TG 16:1_32:1

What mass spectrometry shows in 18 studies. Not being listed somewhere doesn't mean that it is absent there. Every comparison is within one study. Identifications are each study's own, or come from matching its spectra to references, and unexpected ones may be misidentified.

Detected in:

* blood plasma (Homo sapiens) [4 studies]
* liver (Mus musculus) [2 studies]
* blood serum (Bos taurus) [1 study]
* melanoma xenograft tumor (Homo sapiens with Mus musculus) [1 study]
* blood serum (Homo sapiens) [1 study]
* umbilical cord blood plasma (Homo sapiens) [1 study]
* MCF-7 cells (Homo sapiens) [1 study]
* T-47D cells (Homo sapiens) [1 study]
* feces (Homo sapiens) [1 study]
* A549 cells (Homo sapiens) [1 study]
* T3M4 cells (Homo sapiens) [1 study]
* bone marrow-derived macrophages (Mus musculus) [1 study]
* liver tumor (Mus musculus) [1 study]
* blood plasma (Mus musculus) [1 study]
* white adipose tissue (Myotis lucifugus) [1 study]
* liver (Rattus norvegicus) [1 study]

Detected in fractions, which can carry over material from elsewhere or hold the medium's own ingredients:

* SH-SY5Y cells, endolysosomes (Homo sapiens) [1 study]

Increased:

* long-chain triglyceride ketogenic diet vs control diet — plasma of mice bearing WM47 human melanoma xenografts — 2.4× (n=7)
* acetylated LDL preload vs untreated — bone marrow-derived macrophages from male C57BL/6J mice — 3.1× (n=4)
* TLR2 ligand (48 h) vs untreated — bone marrow-derived macrophages from male C57BL/6J mice — 5.8× (n=4)
* TLR3 ligand (48 h) vs untreated — bone marrow-derived macrophages from male C57BL/6J mice — 14× (n=4)
* TLR4 ligand (48 h) vs untreated — bone marrow-derived macrophages from male C57BL/6J mice — 66× (n=4); this study has 7 more such comparisons
* TLR2 ligand (24 h) vs untreated — bone marrow-derived macrophages differentiated in culture from C57BL/6J mice — 2.5× (n=4)
* TLR7 ligand (24 h) vs untreated — bone marrow-derived macrophages differentiated in culture from C57BL/6J mice — 2.6× (n=4)
* TLR9 ligand (24 h) vs untreated — bone marrow-derived macrophages differentiated in culture from C57BL/6J mice — 2.6× (n=4)
* TLR2 ligand (48 h) vs untreated — bone marrow-derived macrophages differentiated in culture from C57BL/6J mice — 7.3× (n=4); this study has 4 more such comparisons
* TLR2 ligand (48 h) vs untreated, wild type — bone marrow-derived macrophages from C57BL/6J mice — 7.8× (n=4)
* TLR3 ligand (48 h) vs untreated, wild type — bone marrow-derived macrophages from C57BL/6J mice — 4.7× (n=3)
* TLR4 ligand (48 h) vs untreated, wild type — bone marrow-derived macrophages from C57BL/6J mice — 12× (n=4)
* TLR2 ligand (48 h) vs untreated, TRIF knockout — bone marrow-derived macrophages from C57BL/6J mice — 5.8× (n=4); this study has 2 more such comparisons
* TLR2 ligand (48 h) vs untreated — bone marrow-derived macrophages from C57BL/6J mice — 6.4× (n=4)
* TLR3 ligand (48 h) vs untreated — bone marrow-derived macrophages from C57BL/6J mice — 16× (n=4)
* TLR4 ligand (48 h) vs untreated — bone marrow-derived macrophages from C57BL/6J mice — 18× (n=4)
* TLR7 ligand (48 h) vs untreated — bone marrow-derived macrophages from C57BL/6J mice — 31× (n=4); this study has 2 more such comparisons
* interferon-gamma vs untreated — bone marrow-derived macrophages from C57BL/6J mice, wild-type — 2.3× (n=4)
* TLR3 ligand vs untreated — bone marrow-derived macrophages from C57BL/6J mice, wild-type — 3.9× (n=4)
* TLR4 ligand vs untreated — bone marrow-derived macrophages from C57BL/6J mice, wild-type — 6.4× (n=4)
* TLR4 ligand plus interferon-gamma vs untreated — bone marrow-derived macrophages from C57BL/6J mice, wild-type — 18× (n=4); this study has 3 more such comparisons
* high fat diet vs control diet, both PBS injected — liver of adult male C57BL/6N mice — 4.1× (n=4)
* chronic 10% CCl4 vs olive oil control — liver of adult male mice — 2.1× (n=6)
* giredestrant (2 days) vs DMSO — human MCF-7 breast cancer cells — 1.6× (n=4)

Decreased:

* TLR3 ligand (24 h) vs untreated — bone marrow-derived macrophages differentiated in culture from C57BL/6J mice — 1.6× (n=4)
* giredestrant (1 nM, 7 days) vs DMSO — human T-47D breast cancer cells — 1.6× (n=4)
* palbociclib (200 nM, 7 days) vs DMSO — human T-47D breast cancer cells — 1.5× (n=4)
* giredestrant plus palbociclib (7 days) vs DMSO — human T-47D breast cancer cells — 3× (n=4)